Rattus norvegicus Arf4, ADP-ribosylation factor 4

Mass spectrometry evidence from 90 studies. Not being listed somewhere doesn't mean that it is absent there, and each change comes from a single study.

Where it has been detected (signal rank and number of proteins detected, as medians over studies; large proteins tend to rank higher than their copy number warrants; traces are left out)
  submandibular gland; #210 of 4700 (1 study)
  bone marrow mesenchymal stromal cells; #260 of 7300 (1 study)
  trigeminal ganglion; #260 of 4800 (1 study)
  RCS cells; #260 of 3400 (1 study)
  prostate; #300 of 3900 (1 study)
  kidney tubules; #410 of 5900 (1 study)
  Sertoli cells; #400 of 4400 (1 study)
  periodontal ligament; #160 of 600 (1 study)
  cultured neuronal cells; #560 of 6300 (1 study)
  cerebral cortex; #460 of 3900 (1 study)
  lung; #580 of 5100 (3 studies, 500 to 720)
  glomerulus; #660 of 6200 (1 study)
  tendon; #130 of 220 (1 study)
  PC12 cells; #580 of 3600 (3 studies, 440 to 1000)
  spinal cord; #680 of 4900 (3 studies, 380 to 1700)
  liver microtissues; #290 of 880 (1 study)
  INS-1E cells; #850 of 6300 (2 studies, 460 to 1200)
  astrocytes; #660 of 3700 (1 study)
  atrial cardiomyocytes; #730 of 4400 (1 study)
  primitive heart tube; #960 of 7100 (1 study)
  heart primordium; #1000 of 7200 (1 study)
  INS-1 832/13 cells; #750 of 3200 (1 study)
  kidney; #960 of 5100 (5 studies, 750 to 3800)
  testis; #770 of 3100 (3 studies, 600 to 910)
  urine; #600 of 1900 (1 study)
  cortical neurons; #820 of 3300 (2 studies, 760 to 880)
  colon; #640 of 1800 (1 study)
  oligodendrocyte precursor cells; #880 of 3400 (1 study)
  primary hepatocytes; #720 of 2200 (1 study)
  C6 cells; #570 of 1300 (1 study)
  cardiac fibroblasts; #820 of 2800 (1 study)
  spermatocytes; #1100 of 4300 (1 study)
  skeletal muscle; #970 of 3400 (1 study)
  cardiomyocytes; #1100 of 4000 (3 studies, 530 to 2100)
  spermatids; #1200 of 4200 (1 study)
  spleen; #960 of 2600 (1 study)
  NR8383 cells; #1500 of 6000 (1 study)
  bronchoalveolar lavage fluid; #660 of 1100 (1 study)
  ependymal cells; #730 of 1100 (1 study)
  liver; #1200 of 3100 (10 studies, middle half 1000 to 1500)
  heart; #1600 of 4400 (7 studies, 1100 to 3600)
  brain; #1400 of 3300 (7 studies, 1200 to 2300)
  nucleus accumbens; #2000 of 5900 (2 studies, 780 to 3300)
  ovary; #1300 of 2400 (1 study)
  medial prefrontal cortex; #1800 of 4500 (1 study)
  cardiomyocyte-neuron co-culture; #1400 of 2500 (1 study)
  lateral septum; #1800 of 3800 (1 study)
  right atrium; #2400 of 5700 (1 study)
  left ventricle; #2300 of 5400 (1 study)
  medial amygdala; #2200 of 4500 (1 study)
  R28 cells; #2100 of 4200 (1 study)
  hippocampus; #2200 of 4800 (7 studies, 1400 to 3200)
  cerebellar white matter; #2300 of 4900 (1 study)
  right ventricle; #2400 of 5300 (1 study)
  left atrium; #2500 of 5600 (1 study)
  heart left ventricle; #1900 of 3300 (4 studies, 1000 to 2100)
  neocortex; #2000 of 3300 (1 study)
  thymus; #2100 of 3800 (1 study)
  cerebellum molecular layer; #2500 of 5100 (1 study)
  neurointermediate lobe of pituitary; #3100 of 7400 (2 studies, 2700 to 3500)
  INS-1 cells; #2600 of 5000 (1 study)
  frontal cortex; #2900 of 5800 (2 studies, 2700 to 3100)

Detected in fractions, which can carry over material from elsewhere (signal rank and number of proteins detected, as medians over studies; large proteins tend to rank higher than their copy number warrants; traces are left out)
  INS-1E cells, cytoplasm; #470 of 6800 (1 study)
  L6 myoblasts, membranes; #1100 of 6200 (1 study)
  INS-1E cells, membranes; #1500 of 9300 (1 study)
  liver, microsomes; #1500 of 5400 (1 study)
  INS-1E cells, nucleus; #2000 of 9300 (1 study)

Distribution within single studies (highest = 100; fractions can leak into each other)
  kidney 100, testis 100, lung 97, brain 55, down to heart 18
  fractions of INS-1E cells: cytoplasm 100, whole 73, membranes 19, nucleus 17

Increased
  doxorubicin vs saline, in hearts of young Sprague-Dawley rats, males and females pooled: 1.5x (n=6)
  amphetamine (4 mg/kg daily, 10 days) vs saline control, in liver microsomal fraction of adult male Wistar rats: 2.1x (n=3)
  morphine (10 mg/kg daily, 10 days) vs saline control, in liver microsomal fraction of adult male Wistar rats: 2x (n=3)
  Tbx18 transduction vs GFP transduction, in neonatal rat ventricular myocytes in culture: 1.4x (n=5)

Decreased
  7-day myotubes vs undifferentiated myoblasts, in membrane-enriched fraction of rat L6 myoblast cell line differentiated into myotubes: 1.5x (n=3)

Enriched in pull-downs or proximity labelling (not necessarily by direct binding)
  Tent5a wild-type pull-down vs uninduced control pull-down, in anti-HA pull-downs from rat INS-1E cells: 11x (n=4)
  catalytically inactive Tent5a M1 pull-down vs uninduced control pull-down, in anti-HA pull-downs from rat INS-1E cells: 18x (n=4)

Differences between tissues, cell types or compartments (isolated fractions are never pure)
  synaptic vesicle fraction vs synaptosome fraction, in Rattus norvegicus brain: 3x lower (n=3)
  C6 glioma cells vs astrocytes, in Rattus norvegicus: 1.5x lower (n=11)
  membrane fraction vs total lysate, in Rattus norvegicus INS-1E cells: 4.9x lower (n=3)
  nucleus vs total lysate, in Rattus norvegicus INS-1E cells: 4.5x lower (n=3)
  tubules vs glomeruli, after ex vivo perifusion, in Rattus norvegicus: 2x higher (n=3)
  leg muscle vs kidney, in Rattus norvegicus: 1.8x lower (n=4)
  testis vs liver, in Rattus norvegicus: 1.7x higher (n=3)